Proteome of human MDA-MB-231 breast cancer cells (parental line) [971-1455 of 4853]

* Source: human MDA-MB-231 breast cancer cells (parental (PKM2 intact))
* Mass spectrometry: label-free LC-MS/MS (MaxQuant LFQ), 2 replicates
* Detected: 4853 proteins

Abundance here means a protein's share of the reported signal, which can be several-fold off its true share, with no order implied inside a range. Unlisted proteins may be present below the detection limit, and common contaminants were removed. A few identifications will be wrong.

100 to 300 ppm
* ACOT9
* ADGRE5
* ADH5
* ADK
* ADSL
* ADSS2
* AGK
* AGPS
* AHCYL1
* AHNAK2
* AIMP2
* AKAP12
* AKR1A1
* ALDH2
* ANAPC7
* ANXA11
* AP1G1
* AP1M1
* AP2A2
* APRT
* AQR
* ARF6
* ARHGAP1
* ARHGAP29
* ARHGDIB
* ARHGEF2
* ARL8B
* ARPC1A
* ASPH
* ATP5MG
* ATP6V1A
* ATP6V1B2
* ATXN2
* ATXN2L
* BAG2
* BAG6
* BCAS2
* BDH1
* BLMH
* BOLA2
* BPNT1
* BTF3L4
* CALD1
* CARM1
* CAST
* CAT
* CBR1
* CD81
* CD9
* CDV3
* CERS2
* CFL2
* CHCHD3
* CHMP4B
* CHTOP
* CLIP1
* CLPB
* CLPP
* CMTR1
* CNDP2
* CNN2
* CNOT1
* CNP
* CNPY2
* COPE
* COPS2
* COPS4
* COX6B1
* COX6C
* COX7A2
* CPSF6
* CPT1A
* CRTAP
* CSNK2B
* CSTF1
* CSTF2
* CSTF3
* CTBP2
* CTNNA1
* CTNNBL1
* CUL3
* CUL4B
* CYC1
* DBN1
* DDAH1
* DDX23
* DDX24
* DDX27
* DDX42
* DDX50
* DDX54
* DECR1
* DHCR24
* DHX30
* DIAPH1
* DLG1
* DNAJB1
* DNAJC13
* DNAJC8
* DNM1L
* DOCK7
* DPP3
* DSG2
* DSP
* DTYMK
* DYNC1LI1
* EBNA1BP2
* ECE1
* ECPAS
* EDC4
* EDF1
* EEF1E1
* EFHD2
* EHD4
* EIF1
* EIF1AX/EIF1AY
* EIF2B2
* EIF2B3
* EIF2B5
* EIF3J
* EIF4E
* EIF5
* ELAC2
* EMD
* EPB41L2
* ERLIN1
* ERLIN2
* ERP44
* ESD
* EXOSC10
* FAM120A
* FAU
* FERMT2
* FHL2
* FKBP2
* FKBP5
* FLII
* FSCN1
* FTH1
* FXR2
* GAR1
* GBF1
* GEMIN5
* GET3
* GFUS
* GLS
* GNA11
* GNAI3
* GNAS
* GNL3
* GNPDA1
* GNPNAT1
* GPS1
* GRB2
* GRPEL1
* GSR
* HACD3
* HADH
* HARS1
* HDAC1
* HEBP1
* HERC4
* HGS
* HIBADH
* HLA-C
* HMGN2/HMGN3
* HMOX2
* HNRNPH2
* HSD17B11
* HSDL2
* HSPA4L
* IDE
* IDH1
* IDH3A
* IDH3B
* IFIT1
* IGF2BP3
* ILK
* ITGA5
* JPT1
* KIF2C
* KPNA4
* KPNA6
* KYNU
* LAMP2
* LARP1
* LCP1
* LEMD2
* LETM1
* LGALS3
* LGALS3BP
* LMO7
* LNPEP
* LRRFIP1
* LSM2
* MAGEB2
* MAGED2
* MAN2A1
* MANF
* MAPK14
* MAT2B
* MCM4
* MCM5
* MCM6
* MCM7
* MCMBP
* MCTS1
* MGST1
* MMS19
* MRPS22
* MRTO4
* MTCH1
* MTHFD1L
* MTPN
* MTREX
* MYL3/MYL1
* MYO1B
* MYO6
* NAA10
* NAXE
* NCAPD2
* NCBP1
* NDUFA10
* NDUFA4
* NDUFA8
* NDUFA9
* NDUFS2
* NIT2
* NMT1
* NOL11
* NPLOC4
* NPM3
* NRDC
* NRP1
* NUCB1
* NUCKS1
* NUDT5
* NUP133
* NUP160
* NUP214
* NUP85
* NXF1
* OGFR
* OSBP
* OSBPL8
* OXSR1
* P4HA2
* PACSIN2
* PAFAH1B1
* PAFAH1B2
* PAFAH1B3
* PAPSS2
* PCYOX1
* PDAP1
* PDCD11
* PDCD5
* PDS5A
* PFDN2
* PFKM
* PGLS
* PGM2
* PGM3
* PGRMC1
* PGRMC2
* PHF6
* PHGDH
* PITPNB
* PLAA
* PLAUR
* PLOD3
* PLXNB2
* PML
* PNPT1
* POLR2B
* PPIH
* PPME1
* PPP2R5D
* PRKAR2A
* PRKCA
* PRPF31
* PRPF40A
* PRRC2A
* PSAT1
* PSIP1
* PSMB6
* PSMB8
* PSMD5
* PSMD8
* PSMD9
* PSME2
* PTK2
* PTK7
* PTPRF
* PTRH2
* PUM3
* PWP2
* PXN
* RAB21
* RAB35
* RAB8A
* RAC2
* RAI14
* RAP1B/RAP1BL
* RAVER1
* RBM12
* RBM4/RBM4B
* RCN2
* RDH11
* RDX
* RFC4
* RFC5
* RIC8A
* RNPEP
* RNPS1
* RPA2
* RPA3
* RPRD1B
* RPS29
* RRP12
* RTN3
* S100A16
* SAE1
* SAMHD1
* SAP18
* SAR1A
* SCARB2
* SCRIB
* SCRN1
* SDCBP
* SDHB
* SEC23A
* SEC24C
* SEC31A
* SEC61A1
* SEC61B
* SEC63
* SEH1L
* SEPTIN10
* SERPINB1
* SERPINB6
* SF3B6
* SFXN1
* SFXN3
* SH3KBP1
* SLC1A5
* SLC25A10
* SLC25A13
* SMAP
* SMARCA4
* SMARCC2
* SMC2
* SMC4
* SMCHD1
* SMU1
* SNRPB2
* SNRPC
* SNRPE
* SNW1
* SNX2
* SNX6
* SON
* SPAG9
* SPANXC/SPANXD
* SPCS2
* SRM
* SSBP1
* SSR1
* STAT1
* STAT3
* STT3B
* SUGT1
* SUMO1
* SUN1
* SUPT5H
* SWAP70
* SYMPK
* TAF15
* TBL1XR1
* TCEA1
* TCERG1
* TCOF1
* TES
* THEM6
* TIAL1
* TICAM2/TMED7
* TJP2
* TM9SF3
* TMED5
* TMEM33
* TMEM43
* TMOD3
* TNKS1BP1
* TNS3
* TOMM22
* TOP2B
* TPBG
* TRIP10
* TRMT10C
* TSN
* TSR1
* TTLL12
* TUBB3
* TUBB6
* TWF1
* TXNDC12
* TXNDC17
* UBA2
* UBE2L3
* UBXN1
* UBXN7
* UCHL3
* UNC13D
* UQCRH/UQCRHL
* USP15
* USP39
* USP9X
* VAMP8
* VAPB
* VASP
* VPS26A
* VPS29
* VRK1
* WDR3
* WDR75
* WDR77
* XPOT
* YLPM1
* ZC3HAV1
* ZNF185
* ZNF326
* ZNF622
* ZNF638
* ZYX

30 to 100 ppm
* ADAM9
* AKR7A2
* AMPD2
* AP1B1
* ARHGEF1
* ATXN10
* BMS1
* CAMSAP2
* CEBPZ
* CHCHD2/CHCHD2P9
* CLGN
* COX5A
* CTNND1
* CTSA
* CTSB
* DIABLO
* EML4
* ESF1
* GALE
* GATAD2B
* GIPC1
* GLOD4
* GNS
* GPD2
* HNRNPLL
* KRI1
* MCAM
* NCLN
* NDUFS3
* NIFK
* NIP7
* NKRF
* NOL10
* NUP54
* PLAU
* POLR2A
* PRKAR1A
* PYCR1
* RAB11FIP5
* REEP5
* RFC2
* RRAS2
* RRM1
* S100A13
* SCAMP3
* SLC38A2
* SLK
* TPX2
* TSG101
* UMPS
* VBP1
* WDFY1